**Arabidopsis thaliana 2-dehydro-3-deoxyphosphooctonate aldolase 1 (KDSA1)**

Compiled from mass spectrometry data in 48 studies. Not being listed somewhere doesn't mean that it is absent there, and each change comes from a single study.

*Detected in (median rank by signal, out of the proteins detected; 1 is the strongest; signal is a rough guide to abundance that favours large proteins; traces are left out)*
* cell suspension culture | #590 of 4800 (1 study)
* cultured cells | #1100 of 3500 (3 studies, 320 to 3700)
* leaf epidermis (Arabidopsis thaliana with Fusarium graminearum) | #1200 of 3600 (1 study)
* leaf epidermis | #1300 of 3700 (1 study)
* shoot | #1400 of 4400 (5 studies, 900 to 2700)
* root | #1800 of 5700 (6 studies, 1100 to 2300)
* rosette | #1400 of 3100 (4 studies, 1000 to 2100)
* seedling | #1700 of 4300 (13 studies, middle half 1400 to 2500)
* whole plant | #1900 of 4600 (5 studies, 1300 to 2400)
* seed | #1900 of 4600 (2 studies, 770 to 3000)
* leaf | #1700 of 3000 (7 studies, 630 to 2200)
* mature pollen | #2000 of 3700 (1 study)

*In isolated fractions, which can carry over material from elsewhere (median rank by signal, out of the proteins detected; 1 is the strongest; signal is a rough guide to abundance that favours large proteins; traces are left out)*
* cell suspension culture, soluble fraction | #210 of 6000 (1 study)
* seed, polysomes | #780 of 6400 (1 study)
* hypocotyl, cytosol | #600 of 2900 (1 study)
* cotyledon, soluble fraction | #540 of 1800 (1 study)
* seed, monosomes | #1700 of 6300 (1 study)

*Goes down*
* leaves of 28-day-old Arabidopsis thaliana plants; pNHP1 line vs wild type: 1.6× (n=3)
* leaves of 28-day-old Arabidopsis thaliana plants; pNHP2 line vs wild type: 1.9× (n=3)